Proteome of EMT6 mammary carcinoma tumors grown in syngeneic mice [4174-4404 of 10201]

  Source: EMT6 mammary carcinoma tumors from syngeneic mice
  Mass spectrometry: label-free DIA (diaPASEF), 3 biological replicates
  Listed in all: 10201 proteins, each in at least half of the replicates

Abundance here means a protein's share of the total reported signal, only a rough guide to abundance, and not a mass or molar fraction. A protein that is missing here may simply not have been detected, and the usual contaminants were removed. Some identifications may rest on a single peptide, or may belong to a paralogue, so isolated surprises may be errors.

| gene | accession | description | amount (ppm) | detected in |
| --- | --- | --- | --- | --- |
| Insr | P15208 | Insulin receptor | 20 | 3/3 |
| Dnajc19 | Q9CQV7 | Mitochondrial import inner membrane translocase subunit TIM14 | 20 | 3/3 |
| Myo1a | O88329 | Unconventional myosin-Ia | 20 | 2/3 |
| Pik3r1 | P26450 | Phosphatidylinositol 3-kinase regulatory subunit alpha | 20 | 3/3 |
| Fmr1 | P35922 | Fragile X messenger ribonucleoprotein 1 | 20 | 3/3 |
| Lrp1b | Q9JI18 | Low-density lipoprotein receptor-related protein 1B | 20 | 3/3 |
| Trappc12 | Q8K2L8 | Trafficking protein particle complex subunit 12 | 20 | 3/3 |
| Aox1 | O54754 | Aldehyde oxidase 1 | 20 | 3/3 |
| Cenpe | Q6RT24 | Centromere-associated protein E | 20 | 3/3 |
| Tsc22d4 | Q9EQN3 | TSC22 domain family protein 4 | 20 | 3/3 |
| Fermt1 | P59113 | Fermitin family homolog 1 | 20 | 3/3 |
| Commd4 | Q9CQ02 | COMM domain-containing protein 4 | 20 | 3/3 |
| Eri1 | Q7TMF2 | 3'-5' exoribonuclease 1 | 20 | 3/3 |
| Cd84 | Q18PI6 | SLAM family member 5 | 20 | 3/3 |
| Mphosph10 | Q810V0 | U3 small nucleolar ribonucleoprotein protein MPP10 | 20 | 3/3 |
| P03976 | P03976 | Ig kappa chain V-II region 17S29.1 | 20 | 3/3 |
| Cep55 | Q8BT07 | Centrosomal protein of 55 kDa | 20 | 3/3 |
| Mapk9 | Q9WTU6 | Mitogen-activated protein kinase 9 | 20 | 3/3 |
| Rhd | Q8CF94 | Blood group Rh(D) polypeptide | 20 | 3/3 |
| Dnajc24 | Q91ZF0 | DnaJ homolog subfamily C member 24 | 20 | 3/3 |
| Prkaa2 | Q8BRK8 | 5'-AMP-activated protein kinase catalytic subunit alpha-2 | 20 | 3/3 |
| Rmdn1 | Q9DCV4 | Regulator of microtubule dynamics protein 1 | 20 | 3/3 |
| Gtf3c5 | Q8R2T8 | General transcription factor 3C polypeptide 5 | 20 | 3/3 |
| P01648 | P01648 | Ig kappa chain V-V region HP 91A3 | 20 | 3/3 |
| Tarbp2 | P97473 | RISC-loading complex subunit TARBP2 | 20 | 3/3 |
| Ncbp2 | Q9CQ49 | Nuclear cap-binding protein subunit 2 | 20 | 3/3 |
| Ctif | Q6PEE2 | CBP80/20-dependent translation initiation factor | 20 | 3/3 |
| Chi3l1 | Q61362 | Chitinase-3-like protein 1 | 20 | 3/3 |
| Mia2 | Q91ZV0 | Melanoma inhibitory activity protein 2 | 20 | 3/3 |
| Inpp5d | Q9ES52 | Phosphatidylinositol 3,4,5-trisphosphate 5-phosphatase 1 | 19 | 3/3 |
| Maea | Q4VC33 | E3 ubiquitin-protein transferase MAEA | 19 | 3/3 |
| Fcf1 | Q9CTH6 | rRNA-processing protein FCF1 homolog | 19 | 3/3 |
| Ate1 | Q9Z2A5 | Arginyl-tRNA--protein transferase 1 | 19 | 3/3 |
| Phf2 | Q9WTU0 | Lysine-specific demethylase PHF2 | 19 | 3/3 |
| Tmem115 | Q9WUH1 | Transmembrane protein 115 | 19 | 3/3 |
| Pf4 | Q9Z126 | Platelet factor 4 | 19 | 3/3 |
| Neto1 | Q8R4I7 | Neuropilin and tolloid-like protein 1 | 19 | 3/3 |
| Lancl2 | Q9JJK2 | LanC-like protein 2 | 19 | 3/3 |
| Cherp | Q8CGZ0 | Calcium homeostasis endoplasmic reticulum protein | 19 | 3/3 |
| F11r | O88792 | Junctional adhesion molecule A | 19 | 3/3 |
| Hibch | Q8QZS1 | 3-hydroxyisobutyryl-CoA hydrolase, mitochondrial | 19 | 3/3 |
| Htt | P42859 | Huntingtin | 19 | 3/3 |
| Rp2 | Q9EPK2 | Protein XRP2 | 19 | 3/3 |
| Nf1 | Q04690 | Neurofibromin | 19 | 3/3 |
| Crp | P14847 | C-reactive protein | 19 | 3/3 |
| Gle1 | Q8R322 | mRNA export factor GLE1 | 19 | 3/3 |
| Tamm41 | Q3TUH1 | Phosphatidate cytidylyltransferase, mitochondrial | 19 | 3/3 |
| Dhps | Q3TXU5 | Deoxyhypusine synthase | 19 | 3/3 |
| Sumf2 | Q8BPG6 | Inactive C-alpha-formylglycine-generating enzyme 2 | 19 | 3/3 |
| Asf1a | Q9CQE6 | Histone chaperone ASF1A | 19 | 3/3 |
| Mrps21 | P58059 | Small ribosomal subunit protein bS21m | 19 | 3/3 |
| Gid8 | Q9D7M1 | Glucose-induced degradation protein 8 homolog | 19 | 3/3 |
| Cdc34 | Q8CFI2 | Ubiquitin-conjugating enzyme E2 R1 | 19 | 3/3 |
| Slit2 | Q9R1B9 | Slit homolog 2 protein | 19 | 3/3 |
| Ceacam1 | P31809 | Cell adhesion molecule CEACAM1 | 19 | 3/3 |
| Hells | Q60848 | Lymphocyte-specific helicase | 19 | 3/3 |
| Plcb1 | Q9Z1B3 | 1-phosphatidylinositol 4,5-bisphosphate phosphodiesterase beta-1 | 19 | 3/3 |
| Calcoco1 | Q8CGU1 | Calcium-binding and coiled-coil domain-containing protein 1 | 19 | 3/3 |
| Dok1 | P97465 | Docking protein 1 | 19 | 3/3 |
| Zdhhc13 | Q9CWU2 | Palmitoyltransferase ZDHHC13 | 19 | 3/3 |
| Pias2 | Q8C5D8 | E3 SUMO-protein ligase PIAS2 | 19 | 3/3 |
| Dap | Q91XC8 | Death-associated protein 1 | 19 | 3/3 |
| Mcrip1 | Q3UGS4 | Mapk-regulated corepressor-interacting protein 1 | 19 | 3/3 |
| Tns3 | Q5SSZ5 | Tensin-3 | 19 | 3/3 |
| Spin1 | Q61142 | Spindlin-1 | 19 | 3/3 |
| Chuk | Q60680 | Inhibitor of nuclear factor kappa-B kinase subunit alpha | 19 | 3/3 |
| Timp1 | P12032 | Metalloproteinase inhibitor 1 | 19 | 3/3 |
| Sts | P50427 | Steryl-sulfatase | 19 | 3/3 |
| Dse | Q8BLI4 | Dermatan-sulfate epimerase | 19 | 3/3 |
| Mrps16 | Q9CPX7 | Small ribosomal subunit protein bS16m | 19 | 3/3 |
| Rgs19 | Q9CX84 | Regulator of G-protein signaling 19 | 19 | 3/3 |
| Srp19 | Q9D7A6 | Signal recognition particle 19 kDa protein | 19 | 3/3 |
| Myd88 | P22366 | Myeloid differentiation primary response protein MyD88 | 19 | 3/3 |
| Gan | Q8CA72 | Gigaxonin | 19 | 3/3 |
| Senp3 | Q9EP97 | Sentrin-specific protease 3 | 19 | 3/3 |
| Utp3 | Q9JI13 | Something about silencing protein 10 | 19 | 3/3 |
| Focad | A2AKG8 | Focadhesin | 19 | 3/3 |
| Ephb3 | P54754 | Ephrin type-B receptor 3 | 19 | 3/3 |
| Ppil4 | Q9CXG3 | Peptidyl-prolyl cis-trans isomerase-like 4 | 19 | 3/3 |
| Znf518b | B2RRE4 | Zinc finger protein 518B | 19 | 3/3 |
| Bckdk | O55028 | Branched-chain alpha-ketoacid dehydrogenase kinase | 19 | 3/3 |
| Rps6ka1 | P18653 | Ribosomal protein S6 kinase alpha-1 | 19 | 3/3 |
| Fcgr4 | A0A0B4J1G0 | Low affinity immunoglobulin gamma Fc region receptor III-A | 19 | 3/3 |
| Ltbp1 | Q8CG19 | Latent-transforming growth factor beta-binding protein 1 | 19 | 3/3 |
| Slfn9 | B1ARD6 | Schlafen family member 9 | 19 | 3/3 |
| Fbxo2 | Q80UW2 | F-box only protein 2 | 19 | 3/3 |
| Nagpa | Q8BJ48 | N-acetylglucosamine-1-phosphodiester alpha-N-acetylglucosaminidase | 19 | 3/3 |
| Slc30a9 | Q5IRJ6 | Proton-coupled zinc antiporter SLC30A9, mitochondrial | 19 | 3/3 |
| Washc2 | Q6PGL7 | WASH complex subunit 2 | 19 | 3/3 |
| Thyn1 | Q91YJ3 | Thymocyte nuclear protein 1 | 19 | 3/3 |
| Irgq | Q8VIM9 | Immunity-related GTPase family Q protein | 19 | 3/3 |
| Daam1 | Q8BPM0 | Disheveled-associated activator of morphogenesis 1 | 19 | 3/3 |
| P01723 | P01723 | Ig lambda-1 chain V region | 19 | 3/3 |
| Ergic2 | Q9CR89 | Endoplasmic reticulum-Golgi intermediate compartment protein 2 | 19 | 3/3 |
| Sltm | Q8CH25 | SAFB-like transcription modulator | 19 | 3/3 |
| Mrpl53 | Q9D1H8 | Large ribosomal subunit protein mL53 | 19 | 3/3 |
| Palm | Q9Z0P4 | Paralemmin-1 | 19 | 3/3 |
| Map3k2 | Q61083 | Mitogen-activated protein kinase kinase kinase 2 | 19 | 3/3 |
| Helz2 | E9QAM5 | 3'-5' exoribonuclease HELZ2 | 19 | 3/3 |
| Virma | A2AIV2 | Protein virilizer homolog | 19 | 3/3 |
| Noc4l | Q8BHY2 | Nucleolar complex protein 4 homolog | 19 | 3/3 |
| Znf638 | Q61464 | Zinc finger protein 638 | 19 | 3/3 |
| Ptpn2 | Q06180 | Tyrosine-protein phosphatase non-receptor type 2 | 19 | 3/3 |
| Erlec1 | Q8VEH8 | Endoplasmic reticulum lectin 1 | 19 | 3/3 |
| Exoc6b | A6H5Z3 | Exocyst complex component 6B | 19 | 3/3 |
| Tmem19 | Q91W52 | Transmembrane protein 19 | 19 | 3/3 |
| Uck1 | P52623 | Uridine-cytidine kinase 1 | 19 | 3/3 |
| Isy1 | Q69ZQ2 | Pre-mRNA-splicing factor ISY1 homolog | 19 | 3/3 |
| Cenpc | P49452 | Centromere protein C | 19 | 3/3 |
| Iah1 | Q9DB29 | Isoamyl acetate-hydrolyzing esterase 1 homolog | 19 | 3/3 |
| Slc44a1 | Q6X893 | Choline transporter-like protein 1 | 19 | 3/3 |
| Dohh | Q99LN9 | Deoxyhypusine hydroxylase | 19 | 3/3 |
| Wapl | Q65Z40 | Wings apart-like protein homolog | 19 | 3/3 |
| Cdk16 | Q04735 | Cyclin-dependent kinase 16 | 19 | 3/3 |
| Gzmc | P08882 | Granzyme C | 19 | 3/3 |
| Timmdc1 | Q8BUY5 | Complex I assembly factor TIMMDC1, mitochondrial | 19 | 3/3 |
| Rbm42 | Q91V81 | RNA-binding protein 42 | 19 | 3/3 |
| Psmd10 | Q9Z2X2 | 26S proteasome non-ATPase regulatory subunit 10 | 19 | 3/3 |
| Trmt1l | A2RSY6 | tRNA (guanine(27)-N(2))-dimethyltransferase | 19 | 3/3 |
| Litaf | Q9JLJ0 | Lipopolysaccharide-induced tumor necrosis factor-alpha factor homolog | 19 | 3/3 |
| Man2c1 | Q91W89 | Alpha-mannosidase 2C1 | 19 | 3/3 |
| Wdr44 | Q6NVE8 | WD repeat-containing protein 44 | 19 | 3/3 |
| Cnp | P16330 | 2',3'-cyclic-nucleotide 3'-phosphodiesterase | 19 | 3/3 |
| Naa30 | Q8CES0 | N-alpha-acetyltransferase 30 | 19 | 3/3 |
| Derl3 | Q9D8K3 | Derlin-3 | 19 | 3/3 |
| Syk | P48025 | Tyrosine-protein kinase SYK | 19 | 3/3 |
| Dnajc1 | Q61712 | DnaJ homolog subfamily C member 1 | 19 | 3/3 |
| Pnpla6 | Q3TRM4 | Patatin-like phospholipase domain-containing protein 6 | 19 | 3/3 |
| Dcaf10 | A2AKB9 | DDB1- and CUL4-associated factor 10 | 19 | 3/3 |
| Ifi211 | P0DOV1 | Interferon-activable protein 211 | 19 | 3/3 |
| Trabd | Q99JY4 | TraB domain-containing protein | 19 | 3/3 |
| Cbr1 | P48758 | Carbonyl reductase [NADPH] 1 | 19 | 3/3 |
| Tbc1d13 | Q8R3D1 | TBC1 domain family member 13 | 19 | 3/3 |
| Cog1 | Q9Z160 | Conserved oligomeric Golgi complex subunit 1 | 19 | 3/3 |
| Top1mt | Q8R4U6 | DNA topoisomerase I, mitochondrial | 19 | 3/3 |
| Rsl24d1 | Q99L28 | Probable ribosome biogenesis protein RLP24 | 19 | 3/3 |
| Gorasp1 | Q91X51 | Golgi reassembly-stacking protein 1 | 19 | 3/3 |
| Ubl3 | Q9Z2M6 | Ubiquitin-like protein 3 | 19 | 3/3 |
| Aatf | Q9JKX4 | Protein AATF | 18 | 3/3 |
| St3gal1 | P54751 | CMP-N-acetylneuraminate-beta-galactosamide-alpha-2,3-sialyltransferase 1 | 18 | 3/3 |
| Parg | O88622 | Poly(ADP-ribose) glycohydrolase | 18 | 3/3 |
| Mrpl17 | Q9D8P4 | Large ribosomal subunit protein bL17m | 18 | 3/3 |
| Vcpip1 | Q8CDG3 | Deubiquitinating protein VCPIP1 | 18 | 3/3 |
| Kif4 | P33174 | Chromosome-associated kinesin KIF4 | 18 | 3/3 |
| Tapt1 | Q4VBD2 | Transmembrane anterior posterior transformation protein 1 | 18 | 3/3 |
| Nubp2 | Q9R061 | Cytosolic Fe-S cluster assembly factor NUBP2 | 18 | 3/3 |
| Med1 | Q925J9 | Mediator of RNA polymerase II transcription subunit 1 | 18 | 3/3 |
| Smg5 | Q6ZPY2 | Nonsense-mediated mRNA decay factor SMG5 | 18 | 3/3 |
| Pycard | Q9EPB4 | Apoptosis-associated speck-like protein containing a CARD | 18 | 3/3 |
| Dag1 | Q62165 | Dystroglycan 1 | 18 | 3/3 |
| Prmt7 | Q922X9 | Protein arginine N-methyltransferase 7 | 18 | 3/3 |
| Pdcd4 | Q61823 | Programmed cell death protein 4 | 18 | 3/3 |
| Surf6 | P70279 | Surfeit locus protein 6 | 18 | 3/3 |
| Thoc3 | Q8VE80 | THO complex subunit 3 | 18 | 3/3 |
| Rdh10 | Q8VCH7 | Retinol dehydrogenase 10 | 18 | 3/3 |
| H1-2 | P15864 | Histone H1.2 | 18 | 3/3 |
| Kdm2a | P59997 | Lysine-specific demethylase 2A | 18 | 3/3 |
| Exog | Q8C163 | Nuclease EXOG, mitochondrial | 18 | 3/3 |
| Upf2 | A2AT37 | Regulator of nonsense transcripts 2 | 18 | 3/3 |
| Ube2q2 | Q8K2Z8 | Ubiquitin-conjugating enzyme E2 Q2 | 18 | 3/3 |
| Mrrf | Q9D6S7 | Ribosome-recycling factor, mitochondrial | 18 | 3/3 |
| Scin | Q60604 | Scinderin | 18 | 3/3 |
| Lamc2 | Q61092 | Laminin subunit gamma-2 | 18 | 2/3 |
| P01675 | P01675 | Ig kappa chain V-VI region XRPC 44 | 18 | 3/3 |
| Ddx49 | Q4FZF3 | Probable ATP-dependent RNA helicase DDX49 | 18 | 3/3 |
| Ccz1 | Q8C1Y8 | Vacuolar fusion protein CCZ1 homolog | 18 | 3/3 |
| Pcyt1a | P49586 | Choline-phosphate cytidylyltransferase A | 18 | 3/3 |
| Kcnab2 | P62482 | Voltage-gated potassium channel subunit beta-2 | 18 | 3/3 |
| Gigyf2 | Q6Y7W8 | GRB10-interacting GYF protein 2 | 18 | 3/3 |
| Coq4 | Q8BGB8 | Ubiquinone biosynthesis protein COQ4 homolog, mitochondrial | 18 | 3/3 |
| Phf14 | Q9D4H9 | PHD finger protein 14 | 18 | 3/3 |
| Ddx51 | Q6P9R1 | ATP-dependent RNA helicase DDX51 | 18 | 3/3 |
| Cc2d1a | Q8K1A6 | Coiled-coil and C2 domain-containing protein 1A | 18 | 3/3 |
| Ddr2 | Q62371 | Discoidin domain-containing receptor 2 | 18 | 3/3 |
| Gtf2e1 | Q9D0D5 | General transcription factor IIE subunit 1 | 18 | 3/3 |
| Osbpl3 | Q9DBS9 | Oxysterol-binding protein-related protein 3 | 18 | 3/3 |
| Cnot11 | Q9CWN7 | CCR4-NOT transcription complex subunit 11 | 18 | 3/3 |
| Impact | O55091 | Protein IMPACT | 18 | 3/3 |
| Gosr2 | O35166 | Golgi SNAP receptor complex member 2 | 18 | 3/3 |
| Gtf2a2 | Q80ZM7 | Transcription initiation factor IIA subunit 2 | 18 | 3/3 |
| Nadk2 | Q8C5H8 | NAD kinase 2, mitochondrial | 18 | 3/3 |
| Selenoh | Q3UQA7 | Selenoprotein H | 18 | 3/3 |
| Rbm27 | Q5SFM8 | RNA-binding protein 27 | 18 | 3/3 |
| Taok1 | Q5F2E8 | Serine/threonine-protein kinase TAO1 | 18 | 3/3 |
| Rnf123 | Q5XPI3 | E3 ubiquitin-protein ligase RNF123 | 18 | 3/3 |
| Tbc1d4 | Q8BYJ6 | TBC1 domain family member 4 | 18 | 3/3 |
| S1pr1 | O08530 | Sphingosine 1-phosphate receptor 1 | 18 | 3/3 |
| Lcat | P16301 | Phosphatidylcholine-sterol acyltransferase | 18 | 3/3 |
| Slc23a2 | Q9EPR4 | Solute carrier family 23 member 2 | 18 | 3/3 |
| Prkci | Q62074 | Protein kinase C iota type | 18 | 3/3 |
| Mrpl48 | Q8JZS9 | Large ribosomal subunit protein mL48 | 18 | 3/3 |
| Nxt2 | Q3UNA4 | NTF2-related export protein 2 | 18 | 3/3 |
| Arhgap5 | P97393 | Rho GTPase-activating protein 5 | 18 | 3/3 |
| Ints8 | Q80V86 | Integrator complex subunit 8 | 18 | 3/3 |
| Bloc1s5 | Q8R015 | Biogenesis of lysosome-related organelles complex 1 subunit 5 | 18 | 3/3 |
| Rin1 | Q921Q7 | Ras and Rab interactor 1 | 18 | 3/3 |
| Ctr9 | Q62018 | RNA polymerase-associated protein CTR9 homolog | 18 | 3/3 |
| Birc3 | O08863 | Baculoviral IAP repeat-containing protein 3 | 18 | 2/3 |
| Ift22 | Q9DAI2 | Intraflagellar transport protein 22 homolog | 18 | 3/3 |
| Lhfpl6 | Q8BM86 | LHFPL tetraspan subfamily member 6 protein | 18 | 3/3 |
| Ccdc51 | Q3URS9 | Mitochondrial potassium channel | 18 | 3/3 |
| Ncor2 | Q9WU42 | Nuclear receptor corepressor 2 | 18 | 3/3 |
| Hfe | P70387 | Hereditary hemochromatosis protein homolog | 18 | 3/3 |
| Arfgap2 | Q99K28 | ADP-ribosylation factor GTPase-activating protein 2 | 18 | 3/3 |
| Uhrf1 | Q8VDF2 | E3 ubiquitin-protein ligase UHRF1 | 18 | 3/3 |
| Rabl6 | Q5U3K5 | Rab-like protein 6 | 18 | 3/3 |
| RO60 | O08848 | RNA-binding protein Ro60 | 18 | 3/3 |
| Fam234a | Q8C0Z1 | Protein FAM234A | 18 | 3/3 |
| Selenom | Q8VHC3 | Selenoprotein M | 18 | 3/3 |
| Riok3 | Q9DBU3 | Serine/threonine-protein kinase RIO3 | 18 | 3/3 |
| Gpsm1 | Q6IR34 | G-protein-signaling modulator 1 | 18 | 3/3 |
| Tmem209 | Q8BRG8 | Transmembrane protein 209 | 18 | 3/3 |
| Arhgap18 | Q8K0Q5 | Rho GTPase-activating protein 18 | 18 | 3/3 |
| Clec3b | P43025 | Tetranectin | 18 | 3/3 |
| Yif1a | Q91XB7 | Protein YIF1A | 18 | 3/3 |
| Retreg2 | Q6NS82 | Reticulophagy regulator 2 | 18 | 3/3 |
| Ppp1r10 | Q80W00 | Serine/threonine-protein phosphatase 1 regulatory subunit 10 | 18 | 3/3 |
| Atp5if1 | O35143 | ATPase inhibitor, mitochondrial | 18 | 3/3 |
| Morf4l2 | Q9R0Q4 | Mortality factor 4-like protein 2 | 18 | 3/3 |
| Tpp1 | O89023 | Tripeptidyl-peptidase 1 | 18 | 3/3 |
| Dck | P43346 | Deoxycytidine kinase | 18 | 3/3 |
| Minpp1 | Q9Z2L6 | Multiple inositol polyphosphate phosphatase 1 | 18 | 3/3 |
| Nudt14 | Q9D142 | Uridine diphosphate glucose pyrophosphatase NUDT14 | 18 | 3/3 |
| Cav2 | Q9WVC3 | Caveolin-2 | 18 | 3/3 |
| Mtfr1l | Q9CWE0 | Mitochondrial fission regulator 1-like | 18 | 3/3 |
| Tmem245 | B1AZA5 | Transmembrane protein 245 | 18 | 3/3 |
| Galc | P54818 | Galactocerebrosidase | 18 | 3/3 |
| Tbc1d9b | Q5SVR0 | TBC1 domain family member 9B | 18 | 3/3 |
| Tceanc | Q3US16 | Transcription elongation factor A N-terminal and central domain-containing protein | 18 | 3/3 |
| Wdfy2 | Q8BUB4 | WD repeat and FYVE domain-containing protein 2 | 18 | 3/3 |
| Ttpal | Q9D3D0 | Alpha-tocopherol transfer protein-like | 18 | 3/3 |